HIBADH – 3-hydroxyisobutyrate dehydrogenase, Chlorocebus sabaeus

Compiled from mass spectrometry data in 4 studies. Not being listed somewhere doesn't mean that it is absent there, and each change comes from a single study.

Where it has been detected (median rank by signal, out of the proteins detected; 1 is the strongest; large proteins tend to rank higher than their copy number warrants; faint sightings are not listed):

• Vero E6 cells (Chlorocebus sabaeus with Severe acute respiratory syndrome coronavirus 2)  no. 1100 of 4400 (3 studies, 820 to 1400)
• COS-7 cells  no. 1600 of 7900 (1 study)
• Vero E6 cells  no. 1600 of 6100 (1 study)